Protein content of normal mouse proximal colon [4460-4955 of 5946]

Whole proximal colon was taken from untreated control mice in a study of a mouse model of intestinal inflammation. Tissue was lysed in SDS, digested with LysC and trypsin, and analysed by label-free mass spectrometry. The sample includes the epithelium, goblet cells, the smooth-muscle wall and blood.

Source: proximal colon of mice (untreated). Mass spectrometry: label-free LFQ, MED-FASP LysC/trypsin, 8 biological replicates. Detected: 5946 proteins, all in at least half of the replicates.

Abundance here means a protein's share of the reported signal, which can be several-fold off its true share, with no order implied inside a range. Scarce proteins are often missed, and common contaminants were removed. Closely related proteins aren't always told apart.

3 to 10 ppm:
gene	description
2200002D01Rik	RIKEN cDNA 2200002D01 gene
A1cf	APOBEC1 complementation factor
Abcc4	ATP-binding cassette sub-family C member 4
Acacb	Acetyl-CoA carboxylase 2
Acnat1	Acyl-coenzyme A amino acid N-acyltransferase 1
Actr5	Actin-related protein 5
Adamdec1	ADAM DEC1
Adck1	AarF domain-containing protein kinase 1
Aftph	Aftiphilin
Aga	N(4)-(beta-N-acetylglucosaminyl)-L-asparaginase
Agap2	Arf-GAP with GTPase, ANK repeat and PH domain-containing protein 2
Agt	Angiotensinogen
Ak4	Adenylate kinase 4, mitochondrial
Akt1s1	Proline-rich AKT1 substrate 1
Aldh3b1	Aldehyde dehydrogenase family 3 member B1
Alg6	Dolichyl pyrophosphate Man9GlcNAc2 alpha-1,3-glucosyltransferase
Alkbh5	RNA demethylase ALKBH5
Alox5ap	Arachidonate 5-lipoxygenase-activating protein
Angel2	Protein angel homolog 2
Ano1	Anoctamin-1
Ano6	Anoctamin-6
Ap4e1	AP-4 complex subunit epsilon-1
Apip	Methylthioribulose-1-phosphate dehydratase
Arhgap12	Rho GTPase-activating protein 12
Arhgap21	Rho GTPase-activating protein 21
Arhgap45	Rho GTPase-activating protein 45
Arhgef11	Rho guanine nucleotide exchange factor 11
Arid1b	AT-rich interactive domain-containing protein 1B
Arih2	E3 ubiquitin-protein ligase ARIH2
Arrdc1	Arrestin domain-containing protein 1
Ascc1	Activating signal cointegrator 1 complex subunit 1
Asrgl1	Isoaspartyl peptidase/L-asparaginase
Ate1	Arginyl-tRNA--protein transferase 1
Avil	Advillin
B3gat3	Galactosylgalactosylxylosylprotein 3-beta-glucuronosyltransferase 3
Bad	Bcl2-associated agonist of cell death
Bcap29	B-cell receptor-associated protein 29
Bcar1	Breast cancer anti-estrogen resistance protein 1
Bcar3	Breast cancer anti-estrogen resistance protein 3 homolog
Bcas2	Pre-mRNA-splicing factor SPF27
Bcas3	BCAS3 microtubule associated cell migration factor
Bccip	BRCA2 and CDKN1A-interacting protein
Becn1	Beclin-1
Bltp2	Bridge-like lipid transfer protein family member 2
Bola1	BolA-like protein 1
Borcs6	BLOC-1-related complex subunit 6
Bptf	Bromodomain PHD finger transcription factor
Brat1	Integrator complex assembly factor BRAT1
Brd1	Bromodomain-containing protein 1
Bsdc1	BSD domain-containing protein 1
Bst2	Bone marrow stromal antigen 2
Bud23	18S rRNA (guanine-N(7))-methyltransferase
C8b	Complement component C8 beta chain
Camk2g	Calcium/calmodulin-dependent protein kinase type II subunit gamma
Capn9	Calpain-9
Carnmt1	Carnosine N-methyltransferase
Caskin2	Caskin-2
Casp9	Caspase-9
Casz1	Zinc finger protein castor homolog 1
Ccdc25	Coiled-coil domain-containing protein 25
Ccdc51	Mitochondrial potassium channel
Ccdc97	Coiled-coil domain-containing protein 97
Ccn3	CCN family member 3
Cd200	OX-2 membrane glycoprotein
Cdc42ep1	Cdc42 effector protein 1
Ces1e	Carboxylesterase 1E
Chchd7	Coiled-coil-helix-coiled-coil-helix domain-containing protein 7
Chd8	Chromodomain-helicase-DNA-binding protein 8
Chlsn	Cholesin
Chmp7	Charged multivesicular body protein 7
Chuk	Inhibitor of nuclear factor kappa-B kinase subunit alpha
Clec10a	C-type lectin domain family 10 member A
Clptm1l	Lipid scramblase CLPTM1L
Cmc1	COX assembly mitochondrial protein homolog
Cnot7	CCR4-NOT transcription complex subunit 7
Cnpy4	Protein canopy homolog 4
Commd4	COMM domain-containing protein 4
Copz2	Coatomer subunit zeta-2
Cox11	Cytochrome c oxidase assembly protein COX11, mitochondrial
Cryzl2	Quinone oxidoreductase-like protein 2
Csnk1g3/Csnk1g2	Casein kinase I isoform gamma-3
Ctdsp1	Carboxy-terminal domain RNA polymerase II polypeptide A small phosphatase 1
Cttnbp2nl	CTTNBP2 N-terminal-like protein
Cwc27	Spliceosome-associated protein CWC27 homolog
Cx3cl1	Fractalkine
Cyb561d2	Transmembrane reductase CYB561D2
Cyba	Cytochrome b-245 light chain
D17h6s53e	Uncharacterized protein C6orf47 homolog
Daglb	Diacylglycerol lipase-beta
Dbn1	Drebrin
Dcaf5	DDB1- and CUL4-associated factor 5
Dctn5	Dynactin subunit 5
Ddx41	Probable ATP-dependent RNA helicase DDX41
Ddx56	Probable ATP-dependent RNA helicase DDX56
Dennd6a	Protein DENND6A
Dgka	Diacylglycerol kinase alpha
Dhrsx	Polyprenol dehydrogenase
Dio1	Type I iodothyronine deiodinase
Dnajb12	DnaJ homolog subfamily B member 12
Dock11	Dedicator of cytokinesis 11
Dock2	Dedicator of cytokinesis protein 2
Dock9	Dedicator of cytokinesis protein 9
Dolpp1	Dolichyldiphosphatase 1
Dtd1	D-aminoacyl-tRNA deacylase 1
Dtd2	D-aminoacyl-tRNA deacylase 2
Ebna1bp2	Probable rRNA-processing protein EBP2
Efemp2	EGF-containing fibulin-like extracellular matrix protein 2
Efnb2	Ephrin-B2
Ehd3	EH domain-containing protein 3
Elmod2	ELMO domain-containing protein 2
Elovl5	Very long chain fatty acid elongase 5
Enpp3	Ectonucleotide pyrophosphatase/phosphodiesterase family member 3
Enpp5	Ectonucleotide pyrophosphatase/phosphodiesterase family member 5
Ensa	Alpha-endosulfine
Entpd6	Ectonucleoside triphosphate diphosphohydrolase 6
Epb41l5	Band 4.1-like protein 5
Epg5	Ectopic P granules protein 5 homolog
Erc1	ELKS/Rab6-interacting/CAST family member 1
Ercc4	DNA repair endonuclease XPF
Exoc3l2	Exocyst complex component 3-like 2
Exoc6b	Exocyst complex component 6B
Exosc8	Exosome complex component RRP43
Fam136a	Protein FAM136A
Fam210a	Protein FAM210A
Fam91a1	Protein FAM91A1
Fbxl15	F-box/LRR-repeat protein 15
Fbxo38	F-box only protein 38
Fbxo6	F-box only protein 6
Fcgr2	Low affinity immunoglobulin gamma Fc region receptor II
Fgl2	Fibroleukin
Fhip2a	FHF complex subunit HOOK interacting protein 2A
Fmnl1	Formin-like protein 1
Fosl2	Fos-related antigen 2
Foxp4	Forkhead box protein P4
Fundc2	FUN14 domain-containing protein 2
Gan	Gigaxonin
Gap43	Neuromodulin
Ggact	Gamma-glutamylaminecyclotransferase
Gm2a	Ganglioside GM2 activator
Gm56451	Predicted gene, 56451
Gmpr	GMP reductase 1
Gorab	RAB6-interacting golgin
Gpr180	Integral membrane protein GPR180
Gpr89	Golgi pH regulator
Gpt2	Alanine aminotransferase 2
Grk6	G protein-coupled receptor kinase 6
Grtp1	Growth hormone-regulated TBC protein 1
Gsdmc3	Gasdermin-C3
Gse1	Genetic suppressor element 1
Gtf2a2	Transcription initiation factor IIA subunit 2
Gtf2b	Transcription initiation factor IIB
Gtf3c4	General transcription factor 3C polypeptide 4
Gtpbp3	5-taurinomethyluridine-[tRNA] synthase subunit GTPB3, mitochondrial
H2-DMa	H2-M alpha
H2-DMb1	Class II histocompatibility antigen, M beta 1 chain
H2-T23	H-2 class I histocompatibility antigen, D-37 alpha chain
Hdac10	Polyamine deacetylase HDAC10
Hdgfl3	Hepatoma-derived growth factor-related protein 3
Heatr6	HEAT repeat-containing protein 6
Hells	Lymphocyte-specific helicase
Herpud1	Homocysteine-responsive endoplasmic reticulum-resident ubiquitin-like domain member 1 protein
Hint3	Adenosine 5'-monophosphoramidase HINT3
Hip1	Huntingtin-interacting protein 1
Hpdl	4-hydroxyphenylpyruvate dioxygenase-like protein
Hps6	BLOC-2 complex member HPS6
Hscb	Iron-sulfur cluster co-chaperone protein HscB
Hsd17b7	3-keto-steroid reductase/17-beta-hydroxysteroid dehydrogenase 7
Hspb6	Heat shock protein beta-6
Hypk	Huntingtin-interacting protein K
Ido1	Indoleamine 2,3-dioxygenase 1
Ifit1	Antiviral innate immune response effector IFIT1
Ifit1bl2	Interferon induced protein with tetratricopeptide repeats 1B like 2
Igfbp7	Insulin-like growth factor-binding protein 7
Ighg2b	Immunoglobulin heavy constant gamma 2B
Ighm	Immunoglobulin heavy constant mu
Igkv1-135	Immunoglobulin kappa variable 1-135
Igkv2-137	Ig kappa chain V-II region 7S34.1
Ildr1	Immunoglobulin-like domain-containing receptor 1
Imp3	U3 small nucleolar ribonucleoprotein protein IMP3
Impa2	Inositol monophosphatase 2
Impdh1	Inosine-5'-monophosphate dehydrogenase 1
Inhca	Inhibitor of carbonic anhydrase
Inpp5a	Inositol polyphosphate-5-phosphatase A
Inpp5b	Type II inositol 1,4,5-trisphosphate 5-phosphatase
Ints11	Integrator complex subunit 11
Ints14	Integrator complex subunit 14
Irag1	Inositol 1,4,5-triphosphate receptor associated 1
Iscu	Iron-sulfur cluster assembly enzyme ISCU
Islr	Immunoglobulin superfamily containing leucine-rich repeat protein
Isy1	Pre-mRNA-splicing factor ISY1 homolog
Itgal	Integrin alpha-L
Itgax	Integrin alpha-X
Itgb3	Integrin beta-3
Itgb5	Integrin beta-5
Itsn2	Intersectin-2
Jak1	Tyrosine-protein kinase JAK1
Kct2	Keratinocyte-associated transmembrane protein 2
Kdm3b	Lysine-specific demethylase 3B
Kdsr	3-ketodihydrosphingosine reductase
Khdrbs3	KH domain-containing, RNA-binding, signal transduction-associated protein 3
Kiaa0513	Uncharacterized protein KIAA0513
Kifbp	KIF-binding protein
Kifc5b	Kinesin-like protein
Klf5	Krueppel-like factor 5
Klhdc4	Kelch domain-containing protein 4
Krr1	KRR1 small subunit processome component homolog
Kxd1	KxDL motif-containing protein 1
Kyat3	Kynurenine--oxoglutarate transaminase 3
Lamtor5	Ragulator complex protein LAMTOR5
Ldlr	Low-density lipoprotein receptor
Leo1	RNA polymerase-associated protein LEO1
Lgr4	Leucine-rich repeat-containing G-protein coupled receptor 4
Lhpp	Phospholysine phosphohistidine inorganic pyrophosphate phosphatase
Lig3	DNA ligase 3
Llgl1	Lethal(2) giant larvae protein homolog 1
Lmtk2	Serine/threonine-protein kinase LMTK2
Lpcat1	Lysophosphatidylcholine acyltransferase 1
Lrch1	Leucine-rich repeat and calponin homology domain-containing protein 1
Lrch3	DISP complex protein LRCH3
Lrp1b	Low-density lipoprotein receptor-related protein 1B
Lrrc41	Leucine-rich repeat-containing protein 41
Lrrc75a	Leucine-rich repeat-containing protein 75A
Lrrc8a	Volume-regulated anion channel subunit LRRC8A
Lsm5	U6 snRNA-associated Sm-like protein LSm5
Magi1	Membrane-associated guanylate kinase, WW and PDZ domain-containing protein 1
Maip1	m-AAA protease-interacting protein 1, mitochondrial
Map7d1	MAP7 domain-containing protein 1
Mapre3	Microtubule-associated protein RP/EB family member 3
Marcksl1	MARCKS-related protein
Mark3	MAP/microtubule affinity-regulating kinase 3
Mau2	MAU2 chromatid cohesion factor homolog
Mcur1	Mitochondrial calcium uniporter regulator 1
Mdc1	Mediator of DNA damage checkpoint protein 1
Med14	Mediator of RNA polymerase II transcription subunit 14
Med23	Mediator of RNA polymerase II transcription subunit 23
Mical2	[F-actin]-monooxygenase MICAL2
Mier1	Mesoderm induction early response protein 1
Mon1a	Vacuolar fusion protein MON1 homolog A
Mpp1	55 kDa erythrocyte membrane protein
Mrc2	C-type mannose receptor 2
Mre11	Double-strand break repair protein MRE11
Mrpl20	Large ribosomal subunit protein bL20m
Mrpl27	Large ribosomal subunit protein bL27m
Mrpl33	Large ribosomal subunit protein bL33m
Mrpl51	Large ribosomal subunit protein mL51
Mrpl54	Large ribosomal subunit protein mL54
Mrps11	Small ribosomal subunit protein uS11m
Mtfp1	Mitochondrial fission process protein 1
Mtr	Methionine synthase
Mtres1	Mitochondrial transcription rescue factor 1
Mup1/Mup18/Mup6	Major urinary protein 1
Mvk	Mevalonate kinase
Myo19	Unconventional myosin-XIX
Myo1f	Myosin IF
Myo7a	Unconventional myosin-VIIa
Naa20	N-alpha-acetyltransferase 20
Nck1	SH2/SH3 adapter protein Nck1
Ncoa3	Nuclear receptor coactivator 3
Ndc1	Nucleoporin NDC1
Ndufaf5	Arginine-hydroxylase NDUFAF5, mitochondrial
Nemp1	Nuclear envelope integral membrane protein 1
Nf1	Neurofibromin
Nfyc	Nuclear transcription factor Y subunit gamma
Nherf4	Na(+)/H(+) exchange regulatory cofactor NHE-RF4
Nifk	MKI67 FHA domain-interacting nucleolar phosphoprotein
Nmt2	Glycylpeptide N-tetradecanoyltransferase 2
Noc2l	Nucleolar complex protein 2 homolog
Noc4l	Nucleolar complex protein 4 homolog
Nol3	Nucleolar protein 3
Nosip	Nitric oxide synthase-interacting protein
Nr2f6	Nuclear receptor subfamily 2 group F member 6
Nrp2	Neuropilin-2
Nt5e	5'-nucleotidase
Nudt12	NAD-capped RNA hydrolase NUDT12
Nudt8	Mitochondrial coenzyme A diphosphatase NUDT8
Nup35	Nucleoporin NUP35
Optn	Optineurin
P3h3	Prolyl 3-hydroxylase 3
P4ha1	Prolyl 4-hydroxylase subunit alpha-1
Pacs1	Phosphofurin acidic cluster sorting protein 1
Paf1	RNA polymerase II-associated factor 1 homolog
Parn	Poly(A)-specific ribonuclease PARN
Pars2	Probable proline--tRNA ligase, mitochondrial
Paxbp1	PAX3- and PAX7-binding protein 1
Pbld1	Phenazine biosynthesis-like domain-containing protein 1
Pcf11	Pre-mRNA cleavage complex 2 protein Pcf11
Pcid2	PCI domain-containing protein 2
Pcm1	Pericentriolar material 1 protein
Pcolce	Procollagen C-endopeptidase enhancer 1
Pctp	Phosphatidylcholine transfer protein
Pde4d	3',5'-cyclic-AMP phosphodiesterase 4D
Pdpk1	3-phosphoinositide-dependent protein kinase 1
Pex10	Peroxisome biogenesis factor 10
Pex3	Peroxisomal biogenesis factor 3
Pfn2	Profilin-2
Pgm2l1	Glucose 1,6-bisphosphate synthase
Phactr4	Phosphatase and actin regulator 4
Phax	Phosphorylated adapter RNA export protein
Phip	PH-interacting protein
Pih1d1	PIH1 domain-containing protein 1
Pin4	Peptidyl-prolyl cis-trans isomerase NIMA-interacting 4
Pip4p2	Type 2 phosphatidylinositol 4,5-bisphosphate 4-phosphatase
Pitpnm1	Membrane-associated phosphatidylinositol transfer protein 1
Plek2	Pleckstrin-2
Plekha2	Pleckstrin homology domain-containing family A member 2
Plod3	Multifunctional procollagen lysine hydroxylase and glycosyltransferase LH3
Plpp3	Phospholipid phosphatase 3
Plpp6	Polyisoprenoid diphosphate/phosphate phosphohydrolase PLPP6
Plscr3	Phospholipid scramblase 3
Plxna4	Plexin-A4
Pno1	RNA-binding protein PNO1
Pnpla2	Patatin-like phospholipase domain-containing protein 2
Pogz	Pogo transposable element with ZNF domain
Pola1	DNA polymerase alpha catalytic subunit
Polr1g	DNA-directed RNA polymerase I subunit RPA34
Polr2m	Polymerase (RNA) II (DNA directed) polypeptide M
Polr3a	DNA-directed RNA polymerase
Pop1	Processing of precursor 1, ribonuclease P/MRP family, (S. cerevisiae)
Ppfibp1	Liprin-beta-1
Ppie	Peptidyl-prolyl cis-trans isomerase E
Ppig	Peptidyl-prolyl cis-trans isomerase G
Ppil2	RING-type E3 ubiquitin-protein ligase PPIL2
Ppl	Periplakin
Ppp2r1b	Serine/threonine-protein phosphatase 2A 65 kDa regulatory subunit A beta isoform
Ppp2r5c	Serine/threonine-protein phosphatase 2A 56 kDa regulatory subunit gamma isoform
Ppp6r2	Serine/threonine-protein phosphatase 6 regulatory subunit 2
Pptc7	Protein phosphatase PTC7 homolog
Ppwd1	Peptidylprolyl isomerase domain and WD repeat-containing protein 1
Pqbp1	Polyglutamine-binding protein 1
Psat1	Phosphoserine aminotransferase
Psmg3	Proteasome assembly chaperone 3
Ptcd2	Pentatricopeptide repeat-containing protein 2, mitochondrial
Ptdss1	Phosphatidylserine synthase 1
Ptpn18	Tyrosine-protein phosphatase non-receptor type 18
Ptpn2	Tyrosine-protein phosphatase non-receptor type 2
Ptpra	Receptor-type tyrosine-protein phosphatase alpha
Pus1	Pseudouridylate synthase 1 homolog
Pusl1	tRNA pseudouridine synthase-like 1
Pvr	Poliovirus receptor
Pxmp4	Peroxisomal membrane protein 4
Q6PIU9	Uncharacterized protein FLJ45252 homolog
Qrsl1	Glutamyl-tRNA(Gln) amidotransferase subunit A, mitochondrial
Rab43	Ras-related protein Rab-43
Rabgef1	Rab5 GDP/GTP exchange factor
Rac2	Ras-related C3 botulinum toxin substrate 2
Raf1	RAF proto-oncogene serine/threonine-protein kinase
Ranbp10	Ran-binding protein 10
Rbks	Ribokinase
Rc3h1	Roquin-1
Reep3	Receptor expression-enhancing protein 3
Reep4	Receptor expression-enhancing protein 4
Reg4	Regenerating islet-derived protein 4
Retreg1	Reticulophagy regulator 1
Rflnb	Refilin-B
Rictor	Rapamycin-insensitive companion of mTOR
Rnaseh2a	Ribonuclease H2 subunit A
Rnaseh2b	Ribonuclease H2 subunit B
Rnf126	E3 ubiquitin-protein ligase RNF126
Rnf170	E3 ubiquitin-protein ligase RNF170
Rnf185	E3 ubiquitin-protein ligase RNF185
Rnf214	RING finger protein 214
Romo1	Reactive oxygen species modulator 1
Rpa3	Replication protein A 14 kDa subunit
Rpap1	RNA polymerase II-associated protein 1
Rpap3	RNA polymerase II-associated protein 3
Rpe	Ribulose-phosphate 3-epimerase
Rpp25l	Ribonuclease P protein subunit p25-like protein
Rrp1	Ribosomal RNA processing protein 1 homolog A
Rufy3	Protein RUFY3
Rwdd1	RWD domain-containing protein 1
Saal1	Protein SAAL1
Sbf2	Myotubularin-related protein 13
Sbspon	Somatomedin-B and thrombospondin type-1 domain-containing protein
Sdcbp	Syntenin-1
Sec14l2	SEC14-like protein 2
Selenoh	Selenoprotein H
Sema4a	Semaphorin-4A
Septin10	Septin-10
Septin6	Septin-6
Serpinf1	Pigment epithelium-derived factor
Sestd1	SEC14 domain and spectrin repeat-containing protein 1
Sft2d3	Vesicle transport protein SFT2C
Sfxn5	Sideroflexin-5
Sgk2	Serine/threonine-protein kinase Sgk2
Sharpin	Sharpin
Sipa1l3	Signal-induced proliferation-associated 1-like protein 3
Sirt5	NAD-dependent protein deacylase sirtuin-5, mitochondrial
Slc10a2	Ileal sodium/bile acid cotransporter
Slc15a4	Solute carrier family 15 member 4
Slc17a9	Voltage-gated purine nucleotide uniporter SLC17A9
Slc30a9	Proton-coupled zinc antiporter SLC30A9, mitochondrial
Slc35d1	Nucleotide sugar transporter SLC35D1
Slc35f6	Solute carrier family 35 member F6
Slc44a2	Choline transporter-like protein 2
Slc44a3	Choline transporter-like protein 3
Slc4a1ap	Solute carrier family 4 (anion exchanger), member 1, adaptor protein
Slc51b	Organic solute transporter subunit beta
Slc5a8	Sodium-coupled monocarboxylate transporter 1
Slc7a5	Large neutral amino acids transporter small subunit 1
Slc9a2	Sodium/hydrogen exchanger 2
Slc9a3	Sodium/hydrogen exchanger 3
Slfn9	Schlafen family member 9
Slx9	Ribosome biogenesis protein SLX9 homolog
Smad1	Mothers against decapentaplegic homolog 1
Snx15	Sorting nexin-15
Sp3	Transcription factor Sp3
Spg11	Spatacsin
Spns1	Protein spinster homolog 1
Sqstm1	Sequestosome-1
Sra1	Steroid receptor RNA activator 1
Srp9	Signal recognition particle 9 kDa protein
Stard3nl	STARD3 N-terminal-like protein
Stk10	Serine/threonine-protein kinase 10
Stx18	Syntaxin-18
Stx6	Syntaxin-6
Supt4h1b/Supt4h1a	Transcription elongation factor SPT4-B
Sytl2	Synaptotagmin-like protein 2
Taf10	Transcription initiation factor TFIID subunit 10
Taf5	Transcription initiation factor TFIID subunit 5
Taok1	Serine/threonine-protein kinase TAO1
Tapt1	Transmembrane anterior posterior transformation protein 1
Tars3	Threonine--tRNA ligase 2, cytoplasmic
Tbc1d2	TBC1 domain family member 2A
Tbc1d23	TBC1 domain family member 23
Tbcc	Tubulin-specific chaperone C
Tcea3	Transcription elongation factor A protein 3
Terf2	Telomeric repeat-binding factor 2
Tfcp2l1	Transcription factor CP2-like protein 1
Thoc5	THO complex subunit 5 homolog
Tigar	Fructose-2,6-bisphosphatase TIGAR
Timm10	Mitochondrial import inner membrane translocase subunit Tim10
Tmc4	Voltage-gated chloride channel TMC4
Tmcc3	Transmembrane and coiled-coil domain protein 3
Tmem115	Transmembrane protein 115
Tmem143	Transmembrane protein 143
Tmem181a	Transmembrane protein 181A
Tmem236	Transmembrane protein 236
Tmem256	Transmembrane protein 256
Tmem259	Membralin
Tmem263	Transmembrane protein 263
Tmem70	Transmembrane protein 70, mitochondrial
Tmem87b	Transmembrane protein 87B
Tmem94	Transmembrane protein 94
Tmppe	Transmembrane protein with metallophosphoesterase domain
Tor3a	Torsin-3A
Tor4a	Torsin-4A
Tp53bp1	TP53-binding protein 1
Tprg1l	Tumor protein p63-regulated gene 1-like protein
Trappc2l	Trafficking protein particle complex subunit 2-like protein
Trappc6b	Trafficking protein particle complex subunit 6B
Trim12c	Tripartite motif-containing 12C
Trim21	E3 ubiquitin-protein ligase TRIM21
Trir	Telomerase RNA component interacting RNase
Trmt10c	tRNA methyltransferase 10 homolog C
Tsc22d1	TSC22 domain family protein 1
Ttc1	Tetratricopeptide repeat protein 1
Ttc27	Tetratricopeptide repeat protein 27
Ttc4	Tetratricopeptide repeat protein 4
Tubb4a	Tubulin beta-4A chain
Tubg1	Tubulin gamma-1 chain
Tubgcp2	Gamma-tubulin complex component 2
Txndc11	Thioredoxin domain-containing protein 11
Txndc15	Thioredoxin domain-containing protein 15
Ube2g1	Ubiquitin-conjugating enzyme E2 G1
Ube2q1	Ubiquitin-conjugating enzyme E2 Q1
Ubl7	Ubiquitin-like protein 7
Ubp1	Upstream-binding protein 1
Ubr1	E3 ubiquitin-protein ligase UBR1
Ubr3	E3 ubiquitin-protein ligase UBR3
Ubxn6	UBX domain-containing protein 6
Uevld	Ubiquitin-conjugating enzyme E2 variant 3
Uprt	Uracil phosphoribosyltransferase homolog
Usp12	Ubiquitin carboxyl-terminal hydrolase 12
Usp43	Ubiquitin carboxyl-terminal hydrolase 43
Vat1l	Synaptic vesicle membrane protein VAT-1 homolog-like
Vma22	Vacuolar ATPase assembly protein VMA22
Vps13b	Intermembrane lipid transfer protein VPS13B
Vps16	Vacuolar protein sorting-associated protein 16 homolog
Vps39	Vam6/Vps39-like protein
Vrk3	Serine/threonine-protein kinase VRK3
Wdr12	Ribosome biogenesis protein WDR12
Wdr4	tRNA (guanine-N(7)-)-methyltransferase non-catalytic subunit WDR4
Wdr81	WD repeat-containing protein 81
Wfs1	Wolframin
Xpnpep3	Xaa-Pro aminopeptidase 3
Xpo6	Exportin-6
Xylb	Xylulose kinase
Yap1	Transcriptional coactivator YAP1
Ybx2	Y-box-binding protein 2
Ythdf2	YTH domain-containing family protein 2
Zdhhc5	Palmitoyltransferase ZDHHC5
Zfand2b	AN1-type zinc finger protein 2B
Zfyve1	Zinc finger FYVE domain-containing protein 1
Zpr1	Zinc finger protein ZPR1
Zranb2	Zinc finger Ran-binding domain-containing protein 2
Zswim8	Zinc finger SWIM domain-containing protein 8